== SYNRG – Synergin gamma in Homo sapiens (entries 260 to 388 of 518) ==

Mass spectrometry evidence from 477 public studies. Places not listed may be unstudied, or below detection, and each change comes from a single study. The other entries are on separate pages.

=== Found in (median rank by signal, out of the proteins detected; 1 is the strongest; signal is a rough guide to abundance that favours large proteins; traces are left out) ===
* PANC-1 cells	rank 4000 of 6600 (3 studies, 3300 to 5100)
* aortic smooth muscle cells	rank 3600 of 5300 (1 study)
* HMy2.C1R cells	rank 4300 of 7700 (1 study)
* U-87 MG cells	rank 4400 of 7900 (2 studies, 4100 to 4700)
* enteroids	rank 3900 of 6300 (1 study)
* frontal cortex	rank 3500 of 5100 (2 studies, 2300 to 4700)
* HEK293T cells	rank 4200 of 7300 (15 studies, middle half 3100 to 4700)
* ML-2 cells	rank 3800 of 5800 (1 study)
* JeKo-1 cells	rank 3700 of 5500 (1 study)
* Flp-In 293 cells	rank 4400 of 7700 (1 study)
* RS4;11 cells	rank 3800 of 5800 (1 study)
* LNCaP cells	rank 4400 of 7800 (2 studies, 4200 to 4600)
* leukemic stem/progenitor cells	rank 4400 of 7800 (1 study)
* HUVEC	rank 4300 of 7500 (4 studies, 4000 to 5200)
* prostate cancer cells	rank 5000 of 9600 (1 study)
* blood outgrowth endothelial cells	rank 4600 of 8300 (1 study)
* melanoma	rank 4400 of 7400 (2 studies, 3900 to 4800)
* LPS141 cells	rank 4100 of 6600 (1 study)
* H1299 cells	rank 4400 of 7500 (2 studies, 4300 to 4500)
* liver endothelial cells	rank 4700 of 8400 (1 study)
* Ishikawa cells	rank 4200 of 6800 (1 study)
* bronchial epithelial cells (Homo sapiens with Severe acute respiratory syndrome-related coronavirus)	rank 3800 of 5400 (1 study)
* lung tumor	rank 4200 of 6600 (2 studies, 3800 to 4600)
* patient-derived tumoroids	rank 4200 of 6600 (1 study)
* EGI-1 cells	rank 3900 of 5800 (1 study)
* OE33 cells	rank 3800 of 5500 (1 study)
* endothelial colony forming cells	rank 4700 of 8300 (1 study)
* iPSC-derived macrophages	rank 5000 of 9100 (1 study)
* RPMI-8226 cells	rank 4100 of 6200 (2 studies, 3000 to 5200)
* stem cell-derived cerebral organoids	rank 3900 of 5600 (1 study)
* cancer-associated fibroblasts	rank 4200 of 6400 (1 study)
* VL-17A cells	rank 4100 of 6100 (1 study)
* PC-3 cells	rank 4400 of 7200 (6 studies, 3200 to 5100)
* KG-1 cells	rank 4100 of 6000 (1 study)
* DAOY cells	rank 4400 of 7000 (1 study)
* head and neck squamous cell carcinoma tumor	rank 5100 of 9200 (1 study)
* mobilized peripheral blood CD34+ cells	rank 4800 of 8300 (1 study)
* LS174T cells	rank 4100 of 6000 (1 study)
* QBI-293 cells	rank 4500 of 7000 (1 study)
* PLB-985 cells	rank 4100 of 5900 (1 study)
* pericytes	rank 4300 of 6500 (1 study)
* EBC-1 cells	rank 4500 of 7100 (1 study)
* cultured cancer cells	rank 5000 of 8300 (1 study)
* NCI-H660 cells	rank 5300 of 9500 (1 study)
* CD8+ CAR-T cells	rank 4400 of 6400 (1 study)
* Ewing sarcoma cells	rank 4700 of 7300 (1 study)
* NCI-H1568 cells	rank 4700 of 7200 (1 study)
* placenta barrier model	rank 4700 of 7000 (1 study)
* cholangiocytes	rank 4800 of 7500 (1 study)
* SU.86.86 cells	rank 5000 of 7900 (1 study)
* articular chondrocytes	rank 4800 of 7200 (1 study)
* prostate cancer organoids	rank 4800 of 7100 (1 study)
* MCF10A cells	rank 4900 of 7300 (3 studies, 4700 to 5100)
* Huh7 cells (Homo sapiens with Severe acute respiratory syndrome coronavirus 2)	rank 5000 of 7600 (1 study)
* iPSC-derived cardiomyocytes	rank 6000 of 11000 (1 study)
* liver metastasis	rank 4800 of 7000 (1 study)
* SW1463 cells	rank 5400 of 8600 (1 study)
* synovial membrane	rank 4900 of 7000 (1 study)
* OV81.2 cells	rank 4900 of 7200 (1 study)
* 293T cells	rank 5100 of 7600 (1 study)
* 293T cells (Homo sapiens with Severe acute respiratory syndrome coronavirus 2)	rank 5100 of 7600 (1 study)
* MEG-01 cells	rank 5100 of 7400 (1 study)
* trophectoderm-like cells	rank 5700 of 8600 (1 study)
* lentoid bodies	rank 5900 of 8700 (1 study)

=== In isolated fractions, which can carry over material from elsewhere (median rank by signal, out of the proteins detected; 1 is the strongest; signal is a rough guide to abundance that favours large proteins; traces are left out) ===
* iPSC-derived motor neurons, synaptosomes	rank 640 of 3300 (1 study)
* pancreatic ductal adenocarcinoma cells, secretome	rank 910 of 3100 (1 study)
* A549 cells, late endosomes (Homo sapiens with Influenza A virus)	rank 1900 of 7200 (1 study)

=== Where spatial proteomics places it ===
* cytosol, including cytoskeleton	HCC827 cells, NCI-H322 cells
* cytosol	SGBS adipocytes, iNeurons, iPSC-CMs

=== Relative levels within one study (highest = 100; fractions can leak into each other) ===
* haematopoietic and lymphoid cancer cell lines 100, large intestine cancer cell lines 73, prostate cancer cell lines 64, stomach cancer cell lines 61, down to thyroid cancer cells 31
* SD-1 cells 100, MM1 cells 68, KG-1a cells 65, SKM-1 cells 63, down to Kasumi-1 cells 18
* CCRF-SB cells 100, MN-60 cells 96, COG-LL-356h cells 95, NALL-1 cells 84, down to TALL-104 cells 18
* TT cells 100, COR-L24 cells 49, SU.86.86 cells 22, KYSE-270 cells 12
* Jurkat cells 100, SK-N-AS cells 75, CAL-33 cells 56, HEK293T cells 44
* fractions of neural stem cells: cytosol 100, whole 85, nucleus 21
* fractions of HEK293T cells: whole 100, microsomes 52, REEP5-positive ER membrane vesicles 46

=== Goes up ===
* human 22Rv1 prostate cancer cells vs human RWPE-1 benign prostate epithelial cells | 22Rv1 prostate cancer cells vs benign RWPE-1 cells, both in MEM | 1.5-fold (n=3)
* human Calu-3 cells | SARS-CoV-2 infection (24 h) vs mock | 1.4-fold (n=3)
* 10-week cortical organoids differentiated from human induced pluripotent stem cells vs human induced pluripotent stem cells (UCLiOO017-A-1 line) | cortical organoids (IDMA medium) vs undifferentiated iPSCs | 1.6-fold (n=3)
* human neural stem cells differentiated in culture for 14 days vs human neural stem cells in culture | 14 days of differentiation (PBS) vs undifferentiated | 2-fold (n=3)
* human HCC827 lung adenocarcinoma cells | gefitinib-resistant HCC827/GR vs parental HCC827 | 2.9-fold (n=3)
* human HCT116 colorectal cancer cells | CSC-enriched spheroids in serum-free 3D culture vs adherent parental cells in serum-containing medium | 3.5-fold (n=3)
* H9 human embryonic stem cells differentiating into induced neurons by NGN2 induction | day 6 vs day 0 of neuronal differentiation | 1.4-fold (n=2)
* H9 human embryonic stem cells differentiating into induced neurons by NGN2 induction | day 8 vs day 0 of neuronal differentiation | 1.9-fold (n=2)
* H9 human embryonic stem cells differentiating into induced neurons by NGN2 induction | day 10 vs day 0 of neuronal differentiation | 2.2-fold (n=2)
* H9 human embryonic stem cells differentiating into induced neurons by NGN2 induction | day 12 vs day 0 of neuronal differentiation | 2.3-fold (n=2)
* human iPSC-derived cells carrying doxycycline-inducible NGN2, cultured feeder-free | day 7 of neuronal induction vs undifferentiated iPSCs | 2.2-fold (n=3)
* human iPSC-derived cells carrying doxycycline-inducible NGN2, cultured feeder-free | day 14 of neuronal induction vs undifferentiated iPSCs | 2-fold (n=3)
* human induced pluripotent stem cells 201B7 vs human dermal fibroblasts HDF1388 in culture | iPSC 201B7 vs parental dermal fibroblasts | 1.6-fold (n=3)
* human KOLF2.1J iPSCs differentiated into neurons in culture | day 10 of neuronal differentiation vs undifferentiated iPSCs | 2-fold (n=5)
* human KOLF2.1J iPSCs differentiated into neurons in culture | day 14 of neuronal differentiation vs undifferentiated iPSCs | 2.6-fold (n=5)
* human KOLF2.1J iPSCs differentiated into neurons in culture | day 21 of neuronal differentiation vs undifferentiated iPSCs | 2.3-fold (n=5)
* human KOLF2.1J iPSCs differentiated into neurons in culture | day 28 of neuronal differentiation vs undifferentiated iPSCs | 1.6-fold (n=5)
* human MCF-7 breast cancer cells | FGF2 (24 h) vs control | quantified only in FGF2 24 h (n=3)
* human MCF-7 breast cancer cells FACS-sorted from 3D spheroids | co-culture with neural progenitor cells vs spheroids alone | 1.3-fold (n=4)
* human MCF7 breast cancer cells | STARD7 shRNA knockdown vs control shRNA | 1.6-fold (n=3)
* human iPSC-derived patterned motor neurons | differentiation time point 10 vs time point 1 | 4.3-fold (n=2)
* human PC3 prostate cancer cells vs human RWPE-1 benign prostate epithelial cells | PC3 prostate cancer cells vs benign RWPE-1 cells, both in MEM | 1.5-fold (n=3)
* human RPE1 cells arrested in G1 with palbociclib | enlarged cells vs contact-inhibited cells, both in palbociclib for 6 days | 1.3-fold (n=3)
* human SH-SY5Y neuroblastoma cells | differentiated vs undifferentiated, wild type | 1.8-fold (n=3)
* human VCaP prostate cancer cells after 2 days in hormone-deprived medium | 1 nM R1881 for 14 h vs DMSO | 1.5-fold (n=3)
* human VCaP prostate cancer cells after 2 days in hormone-deprived medium | 1 nM R1881 for 28 h vs DMSO | 1.6-fold (n=3)

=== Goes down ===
* human ASC/TERT1 adipose-derived mesenchymal stem cells carrying an empty vector | osteogenic induction for 14 days vs growth medium (day 0), mock control cells | 1.6-fold (n=3)
* primary B cells isolated from human peripheral blood and cultured | EBV infection (4 days) vs uninfected | 1.4-fold (n=3)
* primary B cells isolated from human peripheral blood and cultured | EBV infection (7 days) vs uninfected | 1.4-fold (n=3)
* primary B cells isolated from human peripheral blood and cultured | EBV infection (14 days) vs uninfected | 1.3-fold (n=3)
* primary normal human bronchial epithelial cells (NHBE) grown in culture | SARS-CoV infection vs mock, both vehicle-treated | 1.9-fold (n=6)
* human HEK293 wild-type cells | hypoxia (1% O2, 1 week) vs normoxia (21% O2) | 1.6-fold (n=3)
* human iPSC-derived (KOLF2.1J) neurons differentiated for 21 days | HSV-1 (MOI 1, 5 days) vs mock infection | 1.6-fold (n=3)
* human Ff-I01 iPSCs differentiated into hepatocyte-like cells in 2D culture | day 7 of differentiation vs day 0 iPSCs | 1.9-fold (n=3)
* human Ff-I01 iPSCs differentiated into hepatocyte-like cells in 2D culture | day 9 of differentiation vs day 0 iPSCs | 1.6-fold (n=3)
* human Ff-I01 iPSCs differentiated into hepatocyte-like cells in 2D culture | day 11 of differentiation vs day 0 iPSCs | 1.5-fold (n=3)
* human Ff-I01 iPSCs differentiated into hepatocyte-like cells in 2D culture | day 13 of differentiation vs day 0 iPSCs | 1.5-fold (n=3)
* human Ff-I01 iPSCs differentiated into hepatocyte-like cells in 2D culture | day 17 of differentiation vs day 0 iPSCs | 1.6-fold (n=2)
* human MOLM-14 acute myeloid leukemia cells | 100 nM crenolanib vs DMSO control | 1.5-fold (n=3)
* human high-grade serous ovarian cancer cells | MEK inhibitor (72 h) vs DMSO | quantified only in DMSO (n=3)
* human U937 promonocytic cells | DON plus prostratin vs untreated | 1.3-fold (n=3)
* tissue-engineered human veins | reconditioning with whole blood vs decellularized | 1.5-fold (n=15)

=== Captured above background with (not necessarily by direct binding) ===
* streptavidin pull-downs from human 16HBE bronchial epithelial cells | CAR-BirA BioID vs control construct | quantified only in CAR-BirA (n=4)
* RIME pull-downs from human 42D enzalutamide-resistant prostate cancer cells | ARNTL pull-down vs IgG, enzalutamide-resistant 42D cells | quantified only in ARNTL 42D (n=4)
* streptavidin pull-downs from human A2780 ovarian cancer cells expressing mycBirA* | mycBirA*-Rab11a vs mycBirA* alone | quantified only in Rab11a (n=4)
* streptavidin pull-downs of biotinylated proteins from human cells expressing TurboID constructs | TurboID-KCNK3 pull-down vs YFP or empty-vector control | quantified only in TurboID-KCNK3 (n=4)
* miniTURBO proximity-labeling pull-downs from human cells stably expressing HA-miniTURBO constructs | N-terminally tagged ULK1 proximity labeling vs HA-miniTURBO-GFP | 2.6-fold (n=3)
* miniTURBO proximity-labeling pull-downs from human cells stably expressing HA-miniTURBO constructs | C-terminally tagged ULK1 proximity labeling vs HA-miniTURBO-GFP | 2.6-fold (n=3)
* miniTURBO proximity-labeling pull-downs from human cells stably expressing HA-miniTURBO constructs | N-terminally tagged ATG13 proximity labeling vs HA-miniTURBO-GFP | 2.1-fold (n=3)
* streptavidin pull-downs from human cells expressing miniTurbo-OPTN-GFP | biotin labeling vs no biotin, both after bafilomycin A1 pretreatment | 36-fold (n=4)
* streptavidin pull-downs of biotinylated proteins from human HAP1 cells | TurboID-PARP7 pull-down vs parental cells without TurboID | 120-fold (n=3)
* streptavidin pull-downs from human HCT116 cells expressing TurboID-MCL1 vs streptavidin pull-downs from human HCT116 cells expressing TurboID-GFP | TurboID-MCL1 pull-down vs TurboID-GFP alone | quantified only in MCL1 bait (n=3)
* streptavidin pull-downs of biotinylated proteins from human HEK293 Flp-In T-REx cells expressing FLAG-TurboID constructs | RNPS1 C-terminal deletion-TurboID vs NLS-TurboID control | 7.8-fold (n=4)